**Homo sapiens CECR2 – Chromatin remodeling regulator CECR2 [Q9BXF3]**

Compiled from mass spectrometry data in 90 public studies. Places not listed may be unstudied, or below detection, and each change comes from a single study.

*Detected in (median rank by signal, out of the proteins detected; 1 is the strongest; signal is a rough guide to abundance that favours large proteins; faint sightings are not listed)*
embryoid bodies	#480 of 7200 (1 study)
trophectoderm-like cells	#1500 of 8600 (1 study)
tonsil	#1300 of 5000 (1 study)
embryonic stem cells	#1600 of 7100 (6 studies, 790 to 3300)
stem cell-derived cerebral organoids	#1500 of 5600 (1 study)
iPS cells	#1200 of 3800 (4 studies, 810 to 3800)
foreskin fibroblasts	#1900 of 9000 (1 study)
pluripotent stem cells	#1700 of 5600 (1 study)
iPSC-derived midbrain progenitor cells	#1900 of 6700 (1 study)
2-cell embryo	#1800 of 6100 (1 study)
NCI-H292 cells	#1800 of 6000 (1 study)
germinal vesicle oocytes	#2000 of 6000 (1 study)
induced pluripotent stem cells	#2200 of 7500 (16 studies, middle half 1700 to 2800)
iPSC-derived cardiomyocytes	#2500 of 8600 (2 studies, 2100 to 2800)
neural progenitor cells	#2300 of 7500 (2 studies, 1800 to 2800)
H9 embryonic stem cells	#1900 of 4600 (1 study)
iPSC-derived neuronal cells	#2700 of 7600 (1 study)
induced neurons	#2700 of 7600 (3 studies, 810 to 6500)
hCMEC/D3 cells	#1900 of 3200 (1 study)
iPSC-derived cardiac cells	#3100 of 6800 (1 study)
iPSC-derived neurons	#3100 of 6900 (5 studies, 2500 to 5600)
ChiPS4 cells	#2400 of 3900 (1 study)
Huh7 cells	#3400 of 7200 (2 studies, 3200 to 3500)
NALM-6 cells	#3600 of 8100 (1 study)
Huh7 cells (Homo sapiens with Severe acute respiratory syndrome coronavirus 2)	#3500 of 7600 (1 study)
iPSC-derived cardiomyocyte differentiation culture	#2700 of 4400 (1 study)
Huh7 cells (Homo sapiens with MERS coronavirus)	#3400 of 6900 (1 study)
naive pluripotent stem cells	#2800 of 4300 (1 study)
Huh7 cells (Homo sapiens with SARS coronavirus)	#3400 of 6500 (1 study)
293T cells (Homo sapiens with Severe acute respiratory syndrome coronavirus 2)	#4000 of 7600 (1 study)
293T cells	#4000 of 7600 (1 study)
HEK293T cells	#4100 of 7600 (5 studies, 2500 to 5200)
D283 Med cells	#4800 of 9600 (1 study)
medulloblastoma	#4200 of 7200 (1 study)
cerebral organoids	#4000 of 6500 (2 studies, 2700 to 5200)
MEL202 R625G-DEG cells	#4400 of 7900 (1 study)
HEK293 cells	#4900 of 8000 (2 studies, 4000 to 5800)
iPSC-derived neural cells	#5100 of 8300 (1 study)
JJN-3 cells	#5200 of 8400 (1 study)
hESC-derived organoids	#5000 of 7200 (1 study)
Mast97 cells	#6100 of 8700 (1 study)
Merkel cell carcinoma xenograft tumor (Homo sapiens with Mus musculus)	#6700 of 11000 (1 study)

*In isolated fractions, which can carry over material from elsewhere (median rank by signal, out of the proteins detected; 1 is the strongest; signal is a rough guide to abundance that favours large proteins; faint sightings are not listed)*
Huh7 cells, nucleus	#840 of 4200 (1 study)
MDA-MB-231 cells, mitochondria	#610 of 2100 (1 study)

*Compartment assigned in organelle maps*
nucleus	HEK293 cells

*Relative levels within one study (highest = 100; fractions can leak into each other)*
induced pluripotent stem cells 100, embryoid bodies 81, foreskin fibroblasts 13
induced pluripotent stem cells 100, HT-29 cells 6, RKO cells 4
embryonic stem cells 100, embryoid bodies 76, foreskin fibroblasts 51
embryonic stem cells 100, embryoid bodies 59, foreskin fibroblasts 46
MHH-CALL-4 cells 100, KARPAS-45 cells 71, P30-OHKUBO cells 69, Kasumi-2 cells 68, down to BE-13 cells 2
fractions of neural stem cells: nucleus 100, whole 8, cytosol 5

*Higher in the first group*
Torin vs DMSO, in cultured human cells (FamC set): 1.4× (n=4)
cPDS vs untreated, in human HEK293T cells: 1.6× (n=5)
iPSC 201B7 vs parental dermal fibroblasts, in human induced pluripotent stem cells 201B7 vs human dermal fibroblasts HDF1388 in culture: quantified only in iPSC (n=3)
large cell neuroendocrine carcinoma vs adenocarcinoma, in early-stage non-small cell lung cancer tumours: 1.7× (n=10)
EZH2 inhibitor vs DMSO, in human OCI-Ly18 diffuse large B cell lymphoma cells: 1.8× (n=4)
DOT1L inhibitor plus EZH2 inhibitor vs DMSO, in human OCI-Ly8 diffuse large B cell lymphoma cells: quantified only in Combination (n=4)
day 3 vs day 0 of neuronal induction, 2D culture, in human ReNcell neural stem cells differentiated into neurons: 1.6× (n=2)

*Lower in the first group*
osteogenic induction for 14 days vs growth medium (day 0), mock control cells, in human ASC/TERT1 adipose-derived mesenchymal stem cells carrying an empty vector: 3× (n=3)
day 25 vs day 0 of differentiation, in human cerebral organoids derived from stem cells: 1.7× (n=4)
day 43 vs day 0 of differentiation, in human cerebral organoids derived from stem cells: 2.2× (n=4)
day 70 vs day 0 of differentiation, in human cerebral organoids derived from stem cells: 2.4× (n=4)
day 120 vs day 0 of differentiation, in human cerebral organoids derived from stem cells: 2.6× (n=4)
cortical organoids (IDMA medium) vs undifferentiated iPSCs, in 10-week cortical organoids differentiated from human induced pluripotent stem cells vs human induced pluripotent stem cells (UCLiOO017-A-1 line): quantified only in iPSC (n=3)
embryoid body differentiation vs undifferentiated stem cells, in embryoid bodies differentiated from human H9 embryonic stem cells vs human H9 embryonic stem cells: 1.3× (n=3)
embryoid body differentiation vs undifferentiated stem cells, in embryoid bodies differentiated from human HS980 embryonic stem cells vs human HS980 embryonic stem cells: 1.7× (n=3)
MG132 vs DMSO in cysteine-free medium, in human HEK293T cells: 1.7× (n=4)
induced hepatocytes vs iPSCs, both control, in induced hepatocytes differentiated from human iPSCs in culture vs human induced pluripotent stem cells: 6.9× (n=5)
Ngn2-induced neurons (18 days) vs hiPSCs, in human hiPSC-derived Ngn2-induced neurons vs human hiPSCs: 14× (n=2)
day 1 vs day 0 of neuronal differentiation, in H9 human embryonic stem cells differentiating into induced neurons by NGN2 induction: 1.3× (n=2)
day 2 vs day 0 of neuronal differentiation, in H9 human embryonic stem cells differentiating into induced neurons by NGN2 induction: 1.7× (n=2)
day 4 vs day 0 of neuronal differentiation, in H9 human embryonic stem cells differentiating into induced neurons by NGN2 induction: 2.1× (n=2)
day 6 vs day 0 of neuronal differentiation, in H9 human embryonic stem cells differentiating into induced neurons by NGN2 induction: 2× (n=2); this study has 3 more such comparisons
day 7 of neuronal induction vs undifferentiated iPSCs, in human iPSC-derived cells carrying doxycycline-inducible NGN2, cultured feeder-free: 1.8× (n=3)
day 14 of neuronal induction vs undifferentiated iPSCs, in human iPSC-derived cells carrying doxycycline-inducible NGN2, cultured feeder-free: 2.6× (n=3)
day 17 of differentiation vs day 0, in human induced pluripotent stem cells differentiated into keratinocytes in culture: 6.7× (n=5)
passage 0 vs day 17 of differentiation, in human induced pluripotent stem cells differentiated into keratinocytes in culture: quantified only in Day 17 (n=5)
day 10 of neuronal differentiation vs undifferentiated iPSCs, in human KOLF2.1J iPSCs differentiated into neurons in culture: 2.6× (n=5)
day 14 of neuronal differentiation vs undifferentiated iPSCs, in human KOLF2.1J iPSCs differentiated into neurons in culture: 4.7× (n=5)
day 21 of neuronal differentiation vs undifferentiated iPSCs, in human KOLF2.1J iPSCs differentiated into neurons in culture: 5.1× (n=5)
day 28 of neuronal differentiation vs undifferentiated iPSCs, in human KOLF2.1J iPSCs differentiated into neurons in culture: quantified only in day 0 (n=5)
day 11 of differentiation vs day 0 iPSCs, in human Ff-I01 iPSCs differentiated into hepatocyte-like cells in 2D culture: 1.5× (n=3)
day 13 of differentiation vs day 0 iPSCs, in human Ff-I01 iPSCs differentiated into hepatocyte-like cells in 2D culture: 2.7× (n=3)
day 17 of differentiation vs day 0 iPSCs, in human Ff-I01 iPSCs differentiated into hepatocyte-like cells in 2D culture: 2.5× (n=2)
day 21 of differentiation vs day 0 iPSCs, in human Ff-I01 iPSCs differentiated into hepatocyte-like cells in 2D culture: 3.4× (n=3)
day 59 duct-like organoids vs day 13 pancreatic progenitors, in pancreatic cells differentiated in vitro from human embryonic stem cell line HUES8: 1.9× (n=3)
day 90 vs day 60, in intact dorsal forebrain-enriched telencephalic organoids grown from human H9 embryonic stem cells: 1.4× (n=3)
2% DMSO vs N2B27 medium without DMSO, in human naive pluripotent stem cells differentiated in 2D culture toward trophectoderm: 1.8×

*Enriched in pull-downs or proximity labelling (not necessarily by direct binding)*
PLK1-3HA pull-down vs control pull-down, in anti-HA pull-downs from human cultured cells arrested in mitosis with nocodazole and treated with BI-2536: quantified only in PLK1-3HA (n=6)
N-terminal BirA-PAX3-FOXO1 proximity labelling vs BirA alone, in streptavidin pull-downs of biotinylated proteins from human HEK293T cells: quantified only in N-BirA PAX3-FOXO1 (n=4)
C-terminal BirA-PAX3-FOXO1 proximity labelling vs BirA alone, in streptavidin pull-downs of biotinylated proteins from human HEK293T cells: quantified only in C-BirA PAX3-FOXO1 (n=4)
BioID-Myc-EYA4 pull-down vs BioID-Myc alone, in streptavidin pull-downs of biotinylated proteins from human HEK293T cells expressing BioID-Myc constructs: 3.2× (n=4)
MAFG miniTurbo pull-down (DMSO) vs NLS-miniTurbo control, in streptavidin pull-downs of biotinylated proteins from human HEK293T cells expressing miniTurbo fusions: quantified only in MAFG DMSO (n=2)
ZNF746 miniTurbo pull-down (DMSO) vs NLS-miniTurbo control, in streptavidin pull-downs of biotinylated proteins from human HEK293T cells expressing miniTurbo fusions: quantified only in ZNF746 DMSO (n=3)
anti-TBK1 (Abcam) pull-down vs IgG control, in antibody pull-downs from human iPSC-derived induced neurons (iNeurons) at day 17: quantified only in TBK1 Abcam (n=2)

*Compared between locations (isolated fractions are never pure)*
fibroblasts vs iPSCs, in Homo sapiens: 7.4× lower (n=3)
foreskin fibroblasts vs H9 embryonic stem cells, in Homo sapiens: 2× lower (n=3)
foreskin fibroblasts vs HS980 embryonic stem cells, in Homo sapiens: 2.1× lower (n=3)
nuclear fraction vs cytoplasmic fraction, in Homo sapiens HEK293F cells: quantified only in nucleus input (n=4)
microsomes vs cell lysate, in human HEK293T cells expressing cleavable epitope-tagged SEC61b: 1.6× lower (n=3)
HT-29 cells vs iPSCs, in Homo sapiens: 15× lower (n=3)
hiPS cells vs HEK293 cells, both carrying inducible KRAB-dCas9, in Homo sapiens: 18× higher (n=3)
nucleus vs whole cell input, in human neural stem cells: 12× higher (n=4)
nucleus vs cytosol, in human neural stem cells: 17× higher (n=4)
RKO cells vs iPSCs, in Homo sapiens: 22× lower (n=3)

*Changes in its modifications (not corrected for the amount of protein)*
K1037 acetylation (Q9BXF3): HDAC3 knockout with catalytically inactive HDAC3 vs wild type, in human HAP1 cells: 1.6× higher (n=3)
K1288 acetylation (Q9BXF3): HDAC3 knockout with catalytically inactive HDAC3 vs wild type, in human HAP1 cells: 1.6× higher (n=3)
K1475 acetylation (Q9BXF3): HDAC3 knockout with catalytically inactive HDAC3 vs wild type, in human HAP1 cells: 1.7× higher (n=3)
K364 acetylation (Q9BXF3): HDAC3 knockout with catalytically inactive HDAC3 vs wild type, in human HAP1 cells: 1.4× higher (n=3)
K784 acetylation (Q9BXF3): MS-275 (3 µM, 24 h) vs untreated, in human HAP1 cells: 1.6× higher (n=3)
S1013 phosphorylation (Q9BXF3): copanlisib plus subasumstat (24 h) vs vehicle control (24 h), in human pancreatic ductal adenocarcinoma cells: 2.8× higher (n=3)
S1014 phosphorylation (Q9BXF3): 8 days vs 0 min of differentiation, in human pluripotent stem cells differentiating into cerebral organoids: 1.4× lower (n=4)
S605 phosphorylation (Q9BXF3): copanlisib (24 h) vs vehicle control (24 h), in human pancreatic ductal adenocarcinoma cells: 2× higher (n=3)
S605 phosphorylation (Q9BXF3): copanlisib plus subasumstat (24 h) vs vehicle control (24 h), in human pancreatic ductal adenocarcinoma cells: 2.7× higher (n=3)
S606 phosphorylation (Q9BXF3): 8 days vs 0 min of differentiation, in human pluripotent stem cells differentiating into cerebral organoids: 1.4× lower (n=4)
T546 phosphorylation (Q9BXF3): copanlisib plus subasumstat (24 h) vs vehicle control (24 h), in human pancreatic ductal adenocarcinoma cells: 1.5× higher (n=3)